# Sus scrofa IL33 (Interleukin-33) [K7GS29]

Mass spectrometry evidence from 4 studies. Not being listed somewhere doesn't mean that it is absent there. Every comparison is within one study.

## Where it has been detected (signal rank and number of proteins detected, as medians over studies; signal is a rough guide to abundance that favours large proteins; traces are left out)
glomerulus; #620 of 1400 (1 study)
lung; #3200 of 4600 (1 study)
liver; #3800 of 5600 (1 study)
lung; #4200 of 6100 (1 study)